Title: Homo sapiens CDC42SE2, CDC42 small effector protein 2 [Q9NRR3]

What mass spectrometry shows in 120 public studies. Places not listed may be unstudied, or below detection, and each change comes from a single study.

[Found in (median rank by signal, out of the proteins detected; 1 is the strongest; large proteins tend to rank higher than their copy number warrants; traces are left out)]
• monocyte-derived mature dendritic cells (Homo sapiens with Human alphaherpesvirus 2): rank 900 of 3900 (1 study)
• mature monocyte-derived dendritic cells (Homo sapiens with human herpesvirus 2): rank 920 of 3800 (1 study)
• monocyte-derived mature dendritic cells (Homo sapiens with Human alphaherpesvirus 1): rank 1000 of 3900 (1 study)
• mature monocyte-derived dendritic cells (Homo sapiens with human herpesvirus 1): rank 1000 of 3800 (1 study)
• SK-N-BE(2)-C cells: rank 1300 of 4700 (1 study)
• conventional CD4+ T cells: rank 1100 of 3000 (1 study)
• CD8+ T cell clones: rank 1100 of 2800 (1 study)
• regulatory T cells: rank 1200 of 3100 (1 study)
• CD3+ T cells: rank 1200 of 3100 (1 study)
• memory T cells: rank 1800 of 5500 (1 study)
• PANC-1 cells: rank 2100 of 7200 (2 studies, 1400 to 2700)
• spleen: rank 1400 of 3200 (1 study)
• monocytes: rank 1600 of 3900 (1 study)
• monocyte-derived mature dendritic cells: rank 1700 of 3900 (1 study)
• monocyte-derived macrophages: rank 1700 of 3900 (4 studies, 1100 to 2800)
• MKN45 cells: rank 1500 of 2400 (1 study)
• jejunal enterocytes: rank 2300 of 6200 (1 study)
• HSB-2 cells: rank 1700 of 3300 (1 study)
• mature monocyte-derived dendritic cells: rank 1900 of 3800 (1 study)
• hippocampus: rank 2000 of 4200 (1 study)
• NCI-H2030 cells: rank 2300 of 5000 (1 study)
• HCT116 cells: rank 2700 of 6700 (8 studies, middle half 2500 to 3500)
• BeWo b30 cells: rank 1900 of 3400 (1 study)
• keratinocytes: rank 2200 of 4300 (1 study)
• SK-MEL-239 cells: rank 2300 of 4700 (1 study)
• LM3 cells: rank 2600 of 5300 (1 study)
• jejunal enteroids: rank 2900 of 6700 (1 study)
• MIA PaCa-2 cells: rank 3300 of 8600 (1 study)
• tonsil: rank 2500 of 5000 (1 study)
• peripheral blood AML blasts: rank 2700 of 5500 (1 study)
• circulating osteoprogenitor cells: rank 1900 of 2900 (1 study)
• VL-17A cells: rank 2800 of 6100 (1 study)
• naive T cells: rank 2700 of 5400 (1 study)
• peripheral blood leukemia cells: rank 2700 of 5500 (1 study)
• premotor cortex: rank 2200 of 3700 (1 study)
• skin organoid epidermis: rank 3200 of 7100 (1 study)
• SCaBER cells: rank 2800 of 5400 (1 study)
• blood neutrophils: rank 2600 of 4200 (2 studies, 2500 to 2600)
• macrophages: rank 2500 of 3900 (1 study)
• lung tumor: rank 2400 of 3400 (1 study)
• cerebral organoids: rank 3600 of 7700 (2 studies, 2600 to 4600)
• RPMI 8226 cells: rank 2900 of 4900 (1 study)
• MDA-MB-231 cells: rank 3300 of 6400 (3 studies, 1900 to 5200)
• jejunal mucosa: rank 3300 of 6400 (1 study)
• HBEC3-KT cells: rank 2900 of 4600 (1 study)
• DLD-1 cells: rank 3900 of 7100 (2 studies, 2500 to 5300)
• CD4+ T cells: rank 4100 of 7700 (2 studies, 4000 to 4300)
• A549 cells: rank 4000 of 7300 (3 studies, 3900 to 5400)
• K562 cells: rank 3700 of 5900 (3 studies, 2400 to 4900)
• U2OS cells: rank 4100 of 7500 (2 studies, 1500 to 6800)
• Ewing sarcoma cells: rank 4100 of 7300 (1 study)
• MCF-7 cells: rank 3800 of 5900 (3 studies, 3000 to 4200)
• HepG2 cells: rank 4600 of 8200 (5 studies, 2800 to 6600)
• HT-29 cells: rank 4300 of 6700 (2 studies, 2400 to 6100)
• ovarian tumor: rank 4300 of 6400 (1 study)
• proximal tubular epithelial cells: rank 4400 of 6400 (1 study)
• VCaP cells: rank 4700 of 7100 (1 study)
• Jurkat cells: rank 5000 of 8000 (2 studies, 3700 to 6300)
• MCF10A cells: rank 4900 of 7400 (3 studies, 4600 to 5100)
• SW1463 cells: rank 5300 of 8600 (1 study)
• RC-K8 cells: rank 5200 of 7800 (1 study)
• SW620 cells: rank 5000 of 7200 (1 study)
• LS180 cells: rank 6500 of 11000 (1 study)
• Huh7 cells: rank 6600 of 9800 (3 studies, 3300 to 7300)

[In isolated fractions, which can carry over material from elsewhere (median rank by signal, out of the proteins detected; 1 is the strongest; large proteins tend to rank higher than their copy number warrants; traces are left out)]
• NBL-S cells, plasma membrane: rank 330 of 4800 (1 study)
• NLF cells, plasma membrane: rank 390 of 4300 (1 study)
• hippocampus, extracellular vesicles: rank 180 of 870 (1 study)
• prefrontal cortex, extracellular vesicles: rank 190 of 820 (1 study)
• caudate nucleus, extracellular vesicles: rank 200 of 840 (1 study)
• K562 cells, mitochondria insoluble fraction: rank 360 of 2700 (1 study)
• SK-N-AS cells, plasma membrane: rank 600 of 4400 (1 study)
• NGP cells, plasma membrane: rank 710 of 5500 (1 study)
• SH-SY5Y cells, plasma membrane: rank 680 of 4600 (1 study)
• Jurkat cells, SMA-resistant membranes: rank 410 of 1500 (1 study)
• K562 cells, mitochondria soluble fraction: rank 520 of 2200 (1 study)
• urine, extracellular vesicles: rank 520 of 2200 (2 studies, 340 to 700)
• ascites, extracellular vesicles: rank 690 of 2900 (1 study)
• SK-N-BE(2)-C cells, plasma membrane: rank 1000 of 4900 (1 study)
• neuroblastoma xenograft, plasma membrane: rank 990 of 4300 (1 study)
• IMR-5 cells, plasma membrane: rank 1200 of 4500 (1 study)
• NB-EBC1 cells, plasma membrane: rank 1400 of 5000 (1 study)

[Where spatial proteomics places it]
• plasma membrane: U2OS cells, HEK293 cells, SGBS preadipocytes, iNeurons
• endoplasmic reticulum, including peroxisome (UniProt gives cytoplasm and cytoskeleton): NCI-H322 cells

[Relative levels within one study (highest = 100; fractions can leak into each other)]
• HCC1937 cells 100, MCF7 cells 99, HCC1954 cells 94, BT-549 cells 88, down to SK-BR-3 cells 49
• HCC1937 cells 100, BT-549 cells 77, MDA-MB-468 cells 70, MDA-MB-231 cells 48, down to HCC1599 cells 19
• COG-LL-356h cells 100, CCRF-HSB-2 cells 99, COG-LL-317 cells 95, TALL-104 cells 92, down to BE-13 cells 26
• fractions of trophectoderm stem cells: extracellular vesicles 100
• HLE cells 100, PLC/PRF/5 cells 82, HLF cells 77, Huh7 cells 61, down to SNU-387 cells 22
• HLE cells 100, PLC/PRF/5 cells 82, HLF cells 76, Huh7 cells 61, down to SNU-387 cells 22

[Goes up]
• 3D culture vs 2D culture — human C3A hepatocellular carcinoma cells — 1.6-fold (n=3)
• WEHI-092 (10 µM, 6 h) vs DMSO — human DLD-1 colorectal cancer cells — 2.5-fold (n=5)
• embryoid body differentiation vs undifferentiated stem cells — embryoid bodies differentiated from human HS980 embryonic stem cells vs human HS980 embryonic stem cells — 1.4-fold (n=3)
• IFNγ vs untreated, in TAP2 knockout cells — human HAP1 TAP2 knockout cells — 2.6-fold (n=3)
• gefitinib-resistant HCC827/GR vs parental HCC827 — human HCC827 lung adenocarcinoma cells — 2.1-fold (n=3)
• iPSC 201B7 vs parental dermal fibroblasts — human induced pluripotent stem cells 201B7 vs human dermal fibroblasts HDF1388 in culture — 2.7-fold (n=3)
• day 17 of differentiation vs day 0 — human induced pluripotent stem cells differentiated into keratinocytes in culture — 2.4-fold (n=5)
• 1000 nM PTN vs untreated — human iPSC-derived microglia-like cells — 1.9-fold (n=4)
• day 7 of neuronal differentiation vs undifferentiated iPSCs — human KOLF2.1J iPSCs differentiated into neurons in culture — 3100-fold (n=5)
• day 7 of differentiation vs day 0 iPSCs — human Ff-I01 iPSCs differentiated into hepatocyte-like cells in 2D culture — 2.9-fold (n=3)
• day 13 of differentiation vs day 0 iPSCs — human Ff-I01 iPSCs differentiated into hepatocyte-like cells in 2D culture — 2.2-fold (n=3)
• day 21 of differentiation vs day 0 iPSCs — human Ff-I01 iPSCs differentiated into hepatocyte-like cells in 2D culture — 2.6-fold (n=3)
• STARD7 shRNA knockdown vs control shRNA — human MCF7 breast cancer cells — 2-fold (n=3)
• tamoxifen-resistant (TAMR) vs parental, both serum-starved and unstimulated — human MCF7 breast cancer cells — 1.6-fold (n=3)
• M1 polarization (LPS + IFN-gamma) vs M2 polarization (IL-4 + IL-13) — in vitro polarized macrophages derived from blood monocytes of healthy donors — 2.4-fold (n=3)
• IFN-γ (48 h) vs no IFN-γ, both with PTP4A1 siRNA — human NCI-H1944 lung adenocarcinoma cells — 1.4-fold (n=3)

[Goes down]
• 22Rv1 prostate cancer cells vs benign RWPE-1 cells, both in MEM — human 22Rv1 prostate cancer cells vs human RWPE-1 benign prostate epithelial cells — quantified only in RWPE-1 MEM (n=3)
• ITM2B knockdown vs control — migrasomes purified from human 786-O renal carcinoma cells — 1.6-fold (n=3)
• thalidomide-degrader-resistant vs parental — human A1847 ovarian cancer cells — 1.9-fold (n=4)
• COX6B1 knockout vs wild type — human HEK293 cells — quantified only in Wild type (n=3)
• chronic heat stress 39 °C for 4 days vs 37 °C, Hsp90α knockout — human HEK293T cells — 1.6-fold (n=3)
• MERS-CoV infection (24 h) vs mock — human Huh7 hepatoma cells — 1.5-fold (n=3)
• JC polyomavirus infection (day 14) vs mock infection — small extracellular vesicles from the supernatant of human iPSC-derived astrocytes — 1.7-fold (n=4)
• JC polyomavirus infection (day 21) vs mock infection — small extracellular vesicles from the supernatant of human iPSC-derived astrocytes — 1.8-fold (n=4)
• JC polyomavirus infection (day 28) vs mock infection — small extracellular vesicles from the supernatant of human iPSC-derived astrocytes — 1.7-fold (n=4)
• day 60 vs day 5 of maturation, wild type — human iPSC-derived cardiomyocytes — quantified only in WT day 5 (n=3)
• H1N1 (MOI 5, 48 h) vs mock infection — human iPSC-derived (KOLF2.1J) neurons differentiated for 21 days — 2.4-fold (n=3)
• LNCaP prostate cancer cells vs benign RWPE-1 cells, both in MEM — human LNCaP prostate cancer cells vs human RWPE-1 benign prostate epithelial cells — 2-fold (n=3)
• EZH2 inhibitor vs DMSO — human OCI-Ly18 diffuse large B cell lymphoma cells — 1.6-fold (n=4)
• DOT1L inhibitor plus EZH2 inhibitor vs DMSO — human OCI-Ly18 diffuse large B cell lymphoma cells — 1.6-fold (n=4)
• PC3 prostate cancer cells vs benign RWPE-1 cells, both in MEM — human PC3 prostate cancer cells vs human RWPE-1 benign prostate epithelial cells — 2.7-fold (n=3)

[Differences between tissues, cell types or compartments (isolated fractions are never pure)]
• density fraction 4 (endo-lysosomal-enriched EVs) vs fraction 1 (plasma membrane-enriched EVs) — extracellular vesicles isolated by density gradient from postmortem brain tissue of individuals with Alzheimer's disease — 3.6-fold lower (n=8)
• membrane/organelle fraction vs cytosol, resting cells — Homo sapiens CD4+ T cells — 5.2-fold higher (n=3)
• HepG2 cells vs PH5CH hepatocytes — Homo sapiens — 1.6-fold higher (n=3)
• HLE cells vs PH5CH hepatocytes — Homo sapiens — 2.3-fold higher (n=3)
• 100,000 g pellet vs 10,000 g pellet — extracellular vesicles from conditioned medium of human Jurkat cells — 3.2-fold higher (n=3)
• extracellular vesicles vs whole cell lysate — Homo sapiens trophectoderm stem cells — quantified only in EVs (n=6)

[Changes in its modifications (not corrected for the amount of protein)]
• S27 phosphorylation (Q9NRR3): 10% serum (10 min) vs untreated — human MIA PaCa-2 cells — 43-fold lower (n=4)
• S55 phosphorylation (Q9NRR3): 10% serum (10 min) vs untreated — human BT-474 cells — 1.6-fold higher (n=4)
• S55 phosphorylation (Q9NRR3): 10% serum (10 min) vs untreated — human HaCaT cells — 1.8-fold higher (n=4)